**Pawr PRKC apoptosis WT1 regulator protein in Mus musculus**

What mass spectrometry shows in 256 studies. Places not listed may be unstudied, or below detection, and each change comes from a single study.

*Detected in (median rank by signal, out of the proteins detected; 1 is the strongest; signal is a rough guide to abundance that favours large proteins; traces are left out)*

mesangial cells | #180 of 3500 (1 study)
aortic arch | #310 of 1900 (2 studies, 270 to 340)
podocytes | #530 of 5500 (2 studies, 170 to 880)
thoracic aorta | #490 of 4400 (2 studies, 290 to 690)
glomeruli | #750 of 9700 (1 study)
kidney glomerulus | #800 of 8800 (1 study)
aorta | #460 of 2800 (6 studies, 210 to 800)
lung fibroblasts | #920 of 7100 (1 study)
kidney cortex | #500 of 1800 (1 study)
renal proximal tubule cells | #590 of 2000 (1 study)
seminal vesicle | #310 of 560 (1 study)
small cell lung cancer cells | #1000 of 5700 (1 study)
pancreatic cancer organoids | #960 of 5100 (1 study)
aortic root | #670 of 2400 (1 study)
kidney abscess (Mus musculus with Staphylococcus aureus) | #620 of 2100 (1 study)
Paneth cells (Mus musculus with Salmonella enterica) | #950 of 4600 (1 study)
LM3 cells | #1100 of 5800 (1 study)
abscess interface (Mus musculus with Staphylococcus aureus) | #710 of 2200 (1 study)
Paneth cells | #1000 of 4600 (1 study)
reprogrammed hepatocytes | #960 of 3800 (1 study)
kidney medullary cells | #1000 of 4200 (1 study)
prostate | #870 of 3100 (2 studies, 740 to 1000)
glomerulus | #1000 of 4200 (5 studies, 270 to 2200)
MEF cells | #1200 of 5100 (1 study)
mammary tumor cells | #910 of 2700 (1 study)
cardiac endothelial cells | #820 of 2100 (1 study)
pancreatic epithelial cells | #1300 of 5400 (1 study)
hepatoma cells | #1700 of 8600 (1 study)
superior mesenteric artery | #1000 of 2400 (1 study)
cecum | #1400 of 4200 (1 study)
blastocyst | #1400 of 4300 (2 studies, 1400 to 1500)
sublingual gland | #1400 of 3900 (1 study)
large intestine | #1900 of 7300 (1 study)
CGR8 cells | #1800 of 6000 (1 study)
primary hepatocytes | #1600 of 4900 (2 studies, 1200 to 2000)
mammary xenograft tumor (Homo sapiens with Mus musculus) | #2200 of 8100 (1 study)
alveolar type 2 cells | #1500 of 3700 (1 study)
iKras PDAC cells | #1800 of 5100 (1 study)
ovary | #2100 of 6900 (2 studies, 1800 to 2400)
ML-1 cells | #2100 of 7000 (1 study)
small intestine | #2000 of 6000 (2 studies, 1800 to 2100)
pancreas | #2200 of 7400 (2 studies, 1800 to 2600)
mIMCD-3 cells | #1800 of 5100 (2 studies, 1000 to 2600)
granulosa cells | #1500 of 3200 (1 study)
submandibular gland | #1600 of 3900 (1 study)
kidney tubules | #2000 of 6100 (2 studies, 2000 to 2100)
intestinal organoids | #1800 of 4600 (3 studies, 1500 to 3700)
GT1-7 cells | #1600 of 3700 (1 study)
Hepa 1-6 cells | #2400 of 7800 (1 study)
embryonic fibroblasts | #2200 of 6400 (23 studies, middle half 1500 to 2500)
pancreatic cancer cells | #2400 of 7100 (1 study)
lung | #2100 of 5800 (17 studies, middle half 1800 to 2300)
pancreatic islets | #2400 of 7200 (4 studies, 1300 to 3600)
MPC3 cells | #1500 of 2500 (1 study)
colon epithelial cells | #2400 of 6800 (3 studies, 2100 to 2400)
spinal cord neural stem cells | #2200 of 5400 (1 study)
kidney | #2200 of 5800 (18 studies, middle half 2000 to 2500)
calvarial osteoblasts | #2100 of 4800 (1 study)
cultured microglia | #2700 of 7000 (1 study)
lung adenocarcinoma cells | #2400 of 5500 (1 study)
cardiac outflow tract | #2600 of 6200 (1 study)
fibroblasts | #2600 of 6400 (2 studies, 2500 to 2700)
small intestine epithelium | #2300 of 4900 (1 study)
AML12 cells | #2100 of 4100 (3 studies, 1200 to 3400)
epididymal white adipose tissue | #2300 of 4800 (3 studies, 1900 to 3500)
colon | #2900 of 7500 (5 studies, 1800 to 3600)
hepatocytes | #2800 of 6600 (3 studies, 1100 to 5000)
cerebrospinal fluid | #1800 of 2800 (1 study)
cancer-associated fibroblasts | #2600 of 5500 (1 study)
circle of Willis | #2200 of 4000 (1 study)
embryonic stem cells | #2500 of 5000 (22 studies, middle half 2100 to 3100)
intestinal epithelial cells | #3000 of 7300 (1 study)
intestine | #3100 of 7600 (3 studies, 1800 to 3200)
Pfa1 cells | #2300 of 4100 (1 study)
cortico-hippocampal neurons | #2300 of 3800 (1 study)
E0771 cells | #2900 of 6000 (1 study)
liver sinusoidal endothelial cells | #3000 of 6500 (1 study)
tenocytes | #3000 of 6200 (1 study)
gonadal adipose tissue | #3100 of 6400 (1 study)
forebrain | #3400 of 7600 (1 study)
colon epithelium (Mus musculus with Citrobacter rodentium) | #3100 of 6300 (1 study)
spleen | #3300 of 7400 (8 studies, middle half 2500 to 3600)
stomach | #3400 of 7700 (3 studies, 3000 to 4100)
retina | #2600 of 4500 (4 studies, 1600 to 2800)
gastruloids | #2800 of 5000 (1 study)
liver | #3200 of 5900 (35 studies, middle half 2700 to 4000)
spermatocytes | #3500 of 7000 (1 study)
sciatic nerve | #3500 of 6700 (2 studies, 2900 to 4100)
pluripotent stem cells | #3600 of 7000 (1 study)
lung tumor | #3200 of 5500 (1 study)
paw skin | #3600 of 6900 (2 studies, 2800 to 4500)
skin fibroblasts | #3200 of 5400 (1 study)
glomerular endothelial cells | #2800 of 4000 (1 study)
proximal colon | #3400 of 5900 (1 study)
heart | #3100 of 4800 (2 studies, 2900 to 3300)
distal colon | #3600 of 6000 (1 study)
retinal progenitor cells | #3200 of 4700 (1 study)
spinal cord stem cell cultures | #4200 of 7700 (1 study)
ileum | #3700 of 6100 (1 study)
LLC cells | #3500 of 5500 (1 study)
brain | #4100 of 7000 (2 studies, 1400 to 6700)
posterior presomitic mesoderm | #4200 of 7400 (1 study)
round spermatids | #4100 of 7000 (1 study)
MIN6 cells | #4500 of 8300 (1 study)
somites | #4300 of 7500 (1 study)
neural retina | #3600 of 5300 (1 study)
visceral adipose tissue | #4000 of 6300 (2 studies, 2500 to 5500)
spermatogonia | #4300 of 7300 (1 study)
embryo head | #4400 of 7400 (1 study)
MH22a cells | #4100 of 6300 (1 study)
neuroblastoma tumor | #4700 of 8200 (2 studies, 2900 to 6600)
embryo | #3900 of 5700 (1 study)
head | #4000 of 5800 (1 study)
anterior presomitic mesoderm | #4600 of 7500 (1 study)
subcutaneous white adipose tissue | #4500 of 7100 (2 studies, 3900 to 5200)
cortical neurons | #4800 of 7700 (2 studies, 4000 to 5600)
brain endothelial cells | #4900 of 7200 (1 study)
CD8+ T cells | #5100 of 7700 (2 studies, 4900 to 5200)
cerebral cortex | #5600 of 8600 (1 study)
testis | #5800 of 8500 (4 studies, 3600 to 6100)
subcutaneous adipose tissue | #6000 of 8700 (1 study)

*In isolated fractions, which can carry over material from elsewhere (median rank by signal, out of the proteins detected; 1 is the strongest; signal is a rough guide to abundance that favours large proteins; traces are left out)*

epiblast stem cells, chromatin | #480 of 4000 (1 study)
kidney, nuclear extract | #730 of 7200 (1 study)
embryonic stem cells, nuclear extract | #500 of 2700 (1 study)
embryonic stem cells, nucleus | #1000 of 6700 (1 study)
astrocytes, culture medium | #790 of 3400 (1 study)
GT1-7 cells, mitochondria | #860 of 3400 (1 study)
iKras PDAC cells, OOPS organic phase | #760 of 2600 (1 study)
lung, nuclear extract | #1300 of 7400 (1 study)
cancer-associated fibroblasts, culture medium | #930 of 3400 (1 study)
stem cells, chromatin | #1200 of 4300 (1 study)
brain microvessels, microvascular fragments | #2300 of 9100 (1 study)

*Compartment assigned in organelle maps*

plasma membrane (UniProt gives cytoplasm and nucleus) | liver

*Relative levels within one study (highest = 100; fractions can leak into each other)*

mesangial cells 100, podocytes 14, glomerular endothelial cells 2
kidney 100, liver 31, brain 23
kidney 100, large intestine 57, small intestine 48, lung 42, down to bone marrow 5
sciatic nerve 100, paw skin 99, dorsal root ganglion 23, dorsal spinal cord 9

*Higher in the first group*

trametinib plus nintedanib (7 days) vs untreated [secreted proteins in concentrated culture supernatant of mouse 9091 pancreatic cancer cells]: 1.8x (n=3)
72 h of epiblast-like cell induction vs untreated [mouse embryonic stem cells (E14TG2a) differentiated towards epiblast-like cells]: 1.6x (n=4)
heterozygous Chchd10 mutant knock-in vs wild type [heart tissue of mice]: 1.5x (n=4)
CCl4 vs olive oil control [liver of male C57BL/6 mice]: 1.5x (n=3)
hepatocyte Tsc1 knockout with RagA GTP vs wild type [livers of adult female mice after 24 h fasting]: 2.2x (n=4)
advanced NASH (fibrotic) vs normal [liver of mice]: 1.9x (n=8)
hepatocyte-specific Atg7 knockout vs control [cytoplasmic fraction of livers from 3-month-old C57BL/6 mice]: 4.1x
hepatocyte Atg7 knockout with p62 S351A vs control [cytoplasmic fraction of livers from 3-month-old C57BL/6 mice]: 2.9x
Ndufs4 knockout vs non-targeting control [allograft tumors of mouse melanoma cells grown in C57BL/6 mice]: 1.5x (n=4)
tirapazamine-resistant subline (kept in 5 µM tirapazamine) vs parental line [mouse MH22a hepatoma cells]: 1.3x (n=3)
Pkp2 conditional knockout vs control [right ventricle of mice]: 1.7x (n=5)
round spermatids vs late diplotene spermatocytes [sorted male germ cells from mouse testis]: quantified only in Round spermatids (n=3)
14-week-old vs 4-week-old females [sciatic nerve of C57BL/6J mice]: 3.1x (n=3)
4 weeks vs 1 week of age [spleen of C57BL/6J mice]: 1.9x (n=10)
smooth muscle-specific LRP1 knockout vs wild type [superior mesenteric artery of 14-week-old mice]: 1.6x (n=4)
Mov10l1 conditional knockout vs littermate control [testes of adult mice]: 2.5x (n=5)
NHWD870 (4 mg/kg, 3 weeks) vs untreated [testis of six-week-old male C57 mice]: 1.8x (n=3)

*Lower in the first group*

angiotensin II infusion vs saline [aorta segments of adult male Apoe-/- mice]: 2.9x (n=48)
angiotensin II infusion vs saline [aorta segments of adult male Ldlr-/- mice]: 2.7x (n=48)
high-fat diet vs regular chow diet, 6 months [aorta of Ldlr-deficient mice]: 3x (n=4)
LmnaG609G/G609G progeria (Mmp13+/+) vs wild type [aortic arch of 10-week-old mice (formalin-fixed, paraffin-embedded)]: 1.7x (n=5)
wild-type C. rodentium-attached cells (6 dpi) vs uninfected [EpCAM+ colonic epithelial cells sorted from distal colon of C57BL/6 mice]: 1.5x (n=3)
CRM12 C. rodentium-attached cells (6 dpi) vs uninfected [EpCAM+ colonic epithelial cells sorted from distal colon of C57BL/6 mice]: 1.3x (n=3)
CYLD-deficient vs wild-type, day 3 of reprogramming [mouse embryonic fibroblasts and early iPSC colonies during reprogramming with Yamanaka factors]: 2.3x (n=3)
CYLD-deficient vs wild-type, day 4 of reprogramming [mouse embryonic fibroblasts and early iPSC colonies during reprogramming with Yamanaka factors]: 3x (n=3)
Clpp knockout vs control, both with non-targeting siRNA [immortalized mouse embryonic fibroblasts]: quantified only in control (n=3)
Clpp knockout plus Lonp1 knockdown vs control [immortalized mouse embryonic fibroblasts]: quantified only in control (n=3)
48 h vs 0 h [mouse embryonic stem cell-derived gastruloids]: 1.6x (n=3)
72 h vs 0 h [mouse embryonic stem cell-derived gastruloids]: 2.7x (n=3)
96 h vs 0 h [mouse embryonic stem cell-derived gastruloids]: 3.7x (n=3)
120 h vs 0 h [mouse embryonic stem cell-derived gastruloids]: 5.2x (n=3)
medium from Atg7 knockout adipocytes vs medium from wild type adipocytes, both on high-fat diet [medium conditioned for 24 h by gonadal white adipose tissue adipocytes from high-fat-diet-fed mice]: 2.8x (n=4)
Kras G12D induction (doxycycline 24 h) vs uninduced [RNA-crosslinked protein interface fraction (OOPS) of mouse iKras pancreatic ductal adenocarcinoma cells]: 1.9x (n=6)
Kras G12D induction (doxycycline 24 h) vs uninduced [organic phase (non-RNA-bound) protein fraction (OOPS) of mouse iKras pancreatic ductal adenocarcinoma cells]: 1.6x (n=8)
differentiated enterocyte-like state (Wnt inhibition with IWP-2) vs crypt-like state (Wnt stimulation with CHIR99021) [mini-gut organoids grown from mouse Lgr5+ intestinal stem cells in Matrigel]: 1.7x (n=3)
differentiated (Wnt inhibition, IWP-2) vs crypt-like (Wnt stimulation, CHIR99021) [mini-gut organoids grown in Matrigel from mouse Lgr5+ intestinal stem cells]: 1.7x (n=3)
NPLC0393 vs no NPLC0393, both with CCl4 [liver of male C57BL/6 mice]: 1.3x (n=3)
osmotic stress (sucrose 450 mosm/L, 24 h) vs control medium, both Bpgm knockdown [mouse embryonic fibroblast (MEF) cells]: 2.2x (n=5)
postnatal day 5 vs day 2 [oocytes isolated from mouse ovaries]: 1.6x (n=6)
siRNA knockdown vs negative control siRNA [cultured NG2-positive pericytes from mouse skin]: 1.7x (n=3)
zygotene vs leptotene spermatocytes [sorted male germ cells from mouse testis]: 3.1x (n=3)
early pachytene vs zygotene spermatocytes [sorted male germ cells from mouse testis]: 1.8x (n=3)

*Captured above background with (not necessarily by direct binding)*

anti-MYT1L pull-down vs IgG control, in wild-type mice [immunoprecipitates from brain hemispheres of newborn (P0) mice]: quantified only in WT MYT1L IP (n=3)
anti-MYT1L pull-down vs IgG control, in heterozygous Myt1l mutant mice [immunoprecipitates from brain hemispheres of newborn (P0) mice]: quantified only in HET MYT1L IP (n=3)
anti-MYT1L pull-down vs IgG control, in homozygous Myt1l mutant mice [immunoprecipitates from brain hemispheres of newborn (P0) mice]: quantified only in HOM MYT1L IP (n=3)
TMEM192-3xHA Lyso-IP vs TMEM192-2xFlag control IP [lysosomal immunoprecipitates from doxycycline-inducible Cas9 mouse embryonic fibroblasts expressing TMEM192 tags]: 2.1x (n=4)
ADNP-3xFLAG-V5 pull-down vs untagged parental control [tag pull-downs from mouse embryonic stem cells]: 2.5x (n=3)
KLF5 antibody pull-down vs IgG control [anti-KLF5 and control IgG immunoprecipitations from mouse E14 embryonic stem cells]: quantified only in ESC KLF5 (n=3)
GST-Zfp697 pull-down vs GST alone [GST pull-downs from nuclear extracts of livers of adult male C57BL/6N mice]: quantified only in GST-Zfp697 (n=3)
KLF5 antibody pull-down vs IgG control [anti-KLF5 and control IgG immunoprecipitations from mouse trophoblast stem cells]: quantified only in TSC KLF5 (n=3)

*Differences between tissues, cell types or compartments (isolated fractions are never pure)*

nuclear extract vs cytosolic fraction [fractions of E14 mouse embryonic stem cells]: 7.2x higher (n=2)
kidney vs brain [Mus musculus]: 4.2x higher (n=2)
kidney vs liver, ZT4 [Mus musculus nuclear extract]: 4.9x higher (n=3)
kidney vs liver, ZT7 [Mus musculus nuclear extract]: 4.4x higher (n=3)
liver vs brain [Mus musculus]: 1.3x higher (n=2)
lung vs liver, ZT7 [Mus musculus nuclear extract]: 2.2x higher (n=3)
lung vs liver, ZT10 [Mus musculus nuclear extract]: 2.9x higher (n=3)
mesangial cells vs endothelial cells [Mus musculus]: 47x higher (n=5)
podocytes vs endothelial cells [Mus musculus]: 7.6x higher (n=5)

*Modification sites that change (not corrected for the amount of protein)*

S155 phosphorylation (Q925B0): 32 °C vs 37 °C, both in 350 mOsm/l medium [quiescent primary lung fibroblasts from mice, grown to confluence in culture]: 1.7x higher (n=2)
S47 phosphorylation (Q925B0): HBSS starvation (1 h) vs fed DMEM, in ULK1-re-expressing cells [ULK1/ULK2 double knockout mouse embryonic fibroblasts]: 2.3x lower (n=5)
T260 phosphorylation (Q925B0): HBSS starvation (1 h) vs fed DMEM, in ULK1-re-expressing cells [ULK1/ULK2 double knockout mouse embryonic fibroblasts]: 9.1x lower (n=5)
T53 phosphorylation (Q925B0): HBSS starvation (1 h) vs fed DMEM, in ULK1-re-expressing cells [ULK1/ULK2 double knockout mouse embryonic fibroblasts]: 2.5x lower (n=5)